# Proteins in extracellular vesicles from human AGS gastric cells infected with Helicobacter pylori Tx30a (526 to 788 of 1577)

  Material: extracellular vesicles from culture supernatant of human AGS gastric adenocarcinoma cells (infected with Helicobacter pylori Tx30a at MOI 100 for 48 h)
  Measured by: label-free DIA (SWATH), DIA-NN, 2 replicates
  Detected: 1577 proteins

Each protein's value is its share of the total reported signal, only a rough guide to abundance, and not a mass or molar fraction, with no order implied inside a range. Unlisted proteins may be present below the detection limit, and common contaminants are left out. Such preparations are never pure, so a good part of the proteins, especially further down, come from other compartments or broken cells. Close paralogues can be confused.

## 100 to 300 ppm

| Gene | Usual location |
| --- | --- |
| ADAM15 | endomembrane system and cell junction |
| ALDH3A1 | cytoplasm |
| ANP32A | nucleus and cytoplasm |
| CAPNS1 | cytoplasm and cell membrane |
| CEMIP | nucleus and cytoplasm |
| CPVL |  |
| CTPS2 |  |
| CYRIB | membrane and mitochondrion |
| DDX1 | nucleus and cytoplasm |
| DSP | cell junction and desmosome |
| EGFR | cell membrane and endoplasmic reticulum |
| EIF3A | cytoplasm |
| EIF3E | cytoplasm and nucleus |
| ETHE1 | cytoplasm and nucleus |
| F11R | cell junction and tight junction |
| FKBP1A | cytoplasm and cytosol |
| GASK1B | Golgi |
| GIPC1 | cytoplasm and membrane |
| GMPS | cytoplasm and cytosol |
| GSTO1 | cytoplasm and cytosol |
| H2AZ1/H2AZ2 | nucleus and chromosome |
| HNRNPK | cytoplasm and nucleus |
| HSPD1 | mitochondrion |
| KARS1 | cytoplasm and cytosol |
| LLGL2 | cytoplasm |
| MET | membrane and secreted |
| MVB12A | cytoplasm and nucleus |
| MYO6 | Golgi and nucleus |
| NARS1 | cytoplasm |
| NIT1 | mitochondrion and cytoplasm |
| NUTF2 | cytoplasm and cytosol |
| OTUB1 | cytoplasm |
| PGAM1 |  |
| PLCD3 | membrane and cytoplasm |
| PPP2R2A |  |
| PRPF4 | nucleus |
| PRSS22 | secreted |
| PSMD1 |  |
| RABL6 | cytoplasm and nucleus |
| RNH1 | cytoplasm and nucleus |
| RNPEP | secreted |
| RNPS1 | nucleus and cytoplasm |
| RPL21 | cytoplasm and cytosol |
| RPL29 | cytoplasm |
| RPS10 | cytoplasm and nucleus |
| RPS14 | cytoplasm and nucleus |
| SEC31A | cytoplasm and cytoplasmic vesicle |
| SEPTIN9 | cytoplasm and cytoskeleton |
| SERPINB1 | secreted and cytoplasm |
| SERPINH1 | endoplasmic reticulum |
| SF3B2 | nucleus |
| SORD | mitochondrion and cell projection |
| SRGAP2 | cell membrane and cell projection |
| STXBP2 |  |
| TSPAN6 | membrane |
| YWHAQ | cytoplasm |

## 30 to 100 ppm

| Gene name | Usual location |
| --- | --- |
| ACP1 | cytoplasm |
| ACTR1A | cytoplasm and cytoskeleton |
| AIMP2 | cytoplasm and cytosol |
| AP1B1 | Golgi and cytoplasmic vesicle |
| AP1M2 | Golgi and cytoplasmic vesicle |
| AP2A1 | cell membrane and membrane |
| ARL8B | late endosome membrane and lysosome |
| ARPC1A | cytoplasm and cytoskeleton |
| ARPC1B | cytoplasm and cytoskeleton |
| ATP6V1B2 | apical cell membrane and melanosome |
| B2M | secreted and cell surface |
| BLVRB | cytoplasm |
| BMP1 | Golgi and secreted |
| CAMK2D | cell membrane and sarcolemma |
| CAP1 | cell membrane |
| CAPG | nucleus and cytoplasm |
| CAPZA1 | cytoplasm and cytoskeleton |
| CBR1 | cytoplasm |
| CCN1 | secreted |
| CDC42BPA | cytoplasm and cell projection |
| CHMP1B | cytoplasm and cytosol |
| CHMP2B | cytoplasm and cytosol |
| CHMP4A | cytoplasmic vesicle membrane and late endosome membrane |
| CLDN12 | cell junction and tight junction |
| CNP | membrane and melanosome |
| CORO1B | cytoplasm and cytoskeleton |
| CORO1C | cell membrane and cell projection |
| CPNE1 | nucleus and cytoplasm |
| CPNE3 | nucleus and cytoplasm |
| CPSF1 | nucleus and nucleoplasm |
| CS | mitochondrion |
| CTBP1 | cytoplasm and nucleus |
| CTSD | lysosome and melanosome |
| CXCL16 | cell membrane and secreted |
| DDAH2 | cytoplasm and mitochondrion |
| DDX46 | nucleus and cajal body |
| DDX5 | nucleus and nucleolus |
| DDX6 | cytoplasm and p-body |
| DIAPH1 | cell membrane and cell projection |
| DKK1 | secreted |
| DLG1 | cell membrane and basolateral cell membrane |
| DNAJA2 | membrane |
| DNAJB1 | cytoplasm and nucleus |
| DNAJC9 | nucleus and cytoplasm |
| DNM2 | cytoplasm and cytoskeleton |
| DNPEP | cytoplasm |
| EEF1D | nucleus |
| EIF3CL/EIF3C | cytoplasm |
| EIF3D | cytoplasm |
| EIF3F | cytoplasm |
| EIF3K | nucleus and cytoplasm |
| EIF4E | cytoplasm and p-body |
| EMG1 | nucleus and nucleolus |
| EML2 | cytoplasm and cytoskeleton |
| EPB41L1 | cytoplasm and cytoskeleton |
| EPHA1 | cell membrane |
| ETF1 | cytoplasm |
| FARSA | cytoplasm |
| FARSB | cytoplasm |
| FERMT1 | cytoplasm and cytoskeleton |
| GART |  |
| GDI1 | cytoplasm and Golgi |
| GLO1 |  |
| GMPPB | cytoplasm |
| GNAQ | cell membrane and Golgi |
| GOT1 | cytoplasm |
| GPRC5C | cell membrane and cytoplasmic vesicle membrane |
| GRHPR |  |
| GSK3B | cytoplasm and nucleus |
| GYS1 |  |
| HLA-B | cell membrane and endoplasmic reticulum |
| HMGA1 | nucleus and chromosome |
| HNRNPC | nucleus |
| HNRNPL | nucleus and nucleoplasm |
| HNRNPR | nucleus and microsome |
| HP1BP3 | nucleus and chromosome |
| HPRT1 | cytoplasm |
| HSPA4 | cytoplasm |
| IGF2R | Golgi and endosome membrane |
| IGFBP6 | secreted |
| ILK | cell junction and focal adhesion |
| INHBE | secreted |
| ITGA5 | cell membrane and cell junction |
| KHSRP | nucleus and cytoplasm |
| KIF5B | cytoplasm and cytoskeleton |
| LAMB2 | secreted and extracellular space |
| LDLR | cell membrane and membrane |
| LGALS1 | secreted and extracellular space |
| LIN7C | cell membrane and basolateral cell membrane |
| LIPH | secreted and cell membrane |
| LRRC47 |  |
| LTA4H | cytoplasm |
| LYN | cell membrane and nucleus |
| LYPLA1 | cytoplasm and cell membrane |
| MAPK1 | cytoplasm and cytoskeleton |
| MCM2 | nucleus and chromosome |
| MCM7 | nucleus and chromosome |
| MDH1 | cytoplasm and cytosol |
| MMP1 | secreted and extracellular space |
| MMP14 | cell membrane and melanosome |
| MOB1B/MOB1A | cytoplasm and nucleus |
| MOV10 | cytoplasm and p-body |
| MTA2 | nucleus |
| MYOF | cell membrane and nucleus |
| NAA10 | cytoplasm and nucleus |
| NAGK |  |
| NANS |  |
| NAPG | membrane and Golgi |
| NAPRT | cytoplasm and cytosol |
| NAT10 | nucleus and nucleolus |
| NCKAP1 | cell membrane and cell projection |
| NCL | nucleus and nucleolus |
| NPEPPS | cytoplasm and cytosol |
| NPM1 | nucleus and nucleolus |
| NUCB1 | Golgi and cytoplasm |
| OAS3 | cytoplasm and nucleus |
| OCLN | cell membrane and cell junction |
| P4HB | endoplasmic reticulum and melanosome |
| PACSIN2 | cytoplasm and cytoskeleton |
| PAFAH1B1 | cytoplasm and cytoskeleton |
| PAFAH1B2 | cytoplasm |
| PAICS |  |
| PAPSS1 |  |
| PCMT1 | cytoplasm and cytosol |
| PCSK5 | secreted and endomembrane system |
| PCSK6 | secreted and endoplasmic reticulum |
| PDCD10 | cytoplasm and Golgi |
| PDIA6 | endoplasmic reticulum and cell membrane |
| PDXK | cytoplasm and cytosol |
| PFDN2 | nucleus and cytoplasm |
| PGLS | cytoplasm |
| PGM2 | cytoplasm and cytosol |
| PGRMC1 | microsome membrane and smooth endoplasmic reticulum membrane |
| PKP2 | nucleus and cell junction |
| PLCB3 | cytoplasm and membrane |
| PLS3 | cytoplasm |
| POR | endoplasmic reticulum |
| PPP1R13L | cytoplasm and nucleus |
| PPP3CA | cytoplasm and cell membrane |
| PRKDC | nucleus and nucleolus |
| PROCR | membrane |
| PRPF8 | nucleus |
| PSMB8 | cytoplasm and nucleus |
| PSMD12 |  |
| PSMD3 |  |
| PSMD6 |  |
| PSMD7 |  |
| PSMD8 |  |
| PTPRA | cell membrane and cell junction |
| RAB21 | endoplasmic reticulum and Golgi |
| RAB2A | endoplasmic reticulum and melanosome |
| RAB8B | cell membrane and cytoplasmic vesicle |
| RBM25 | nucleus and cytoplasm |
| RCC1 | nucleus and chromosome |
| RHOB | late endosome membrane and cell membrane |
| RPL11 | nucleus and nucleolus |
| RPL17 | cytoplasm |
| RPL23 | cytoplasm |
| RPL24 | cytoplasm |
| RPL36A/RPL36AL | cytoplasm |
| RPS17 | cytoplasm and nucleus |
| RPS21 | cytoplasm and cytosol |
| RPS7 | cytoplasm and cytoskeleton |
| S100A10 |  |
| SAFB2 | cytoplasm and nucleus |
| SAMHD1 | nucleus and chromosome |
| SCFD1 | cytoplasm and endoplasmic reticulum |
| SEMA3F | secreted |
| SEPTIN2 | cytoplasm and cytoskeleton |
| SEPTIN7 | cytoplasm and chromosome |
| SERPINB5 | secreted and extracellular space |
| SF3B6 | nucleus |
| SH3BP4 | membrane and clathrin-coated pit |
| SHC1 | cytoplasm and cell junction |
| SLC16A1 | cell membrane and basolateral cell membrane |
| SLC7A1 | cell membrane |
| SLPI | secreted |
| SMC1A | nucleus and chromosome |
| SMS |  |
| SRC | cell membrane and mitochondrion |
| ST14 | membrane |
| STRAP | cytoplasm and nucleus |
| STX4 | cell membrane and cell projection |
| STXBP3 | cytoplasm and cytosol |
| SYNCRIP | cytoplasm and microsome |
| SYNGR2 | cytoplasmic vesicle membrane and cytoplasmic vesicle |
| TFRC | cell membrane and melanosome |
| TM9SF3 | membrane |
| TMC6 | endoplasmic reticulum and Golgi |
| TNPO1 | cytoplasm and nucleus |
| TNS4 | cell junction and focal adhesion |
| TRAPPC3 | Golgi and endoplasmic reticulum |
| TRMT6 | nucleus |
| TSKU | secreted |
| TXN | nucleus and cytoplasm |
| TYMP |  |
| UBA6 |  |
| UBE2N | nucleus and cytoplasm |
| UBE2Z | cytoplasm and nucleus |
| UBR4 | cytoplasm and cytoskeleton |
| VPS29 | cytoplasm and membrane |
| VPS37B | late endosome membrane |
| WASF2 | cytoplasm and cytoskeleton |
| WDR82 | nucleus and chromosome |
| XPO1 | cytoplasm and nucleus |
| XPO7 | cytoplasm and nucleus |
| YKT6 | cytoplasm and cytosol |